== Mon1a (Vacuolar fusion protein MON1 homolog), Rattus norvegicus [B1WC06] ==

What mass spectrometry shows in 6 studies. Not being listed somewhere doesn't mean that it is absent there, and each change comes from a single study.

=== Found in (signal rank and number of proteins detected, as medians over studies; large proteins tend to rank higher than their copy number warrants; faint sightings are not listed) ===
liver [#2500 of 4600 (3 studies, 1800 to 2800)]
bone marrow mesenchymal stromal cells [#4300 of 7300 (1 study)]
frontal cortex [#4300 of 6700 (1 study)]

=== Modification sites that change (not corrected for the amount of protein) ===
S10 phosphorylation (B1WC06): differentiated rat L6 myotubes; hyperosmotic stress vs untreated: 2-fold higher (n=3)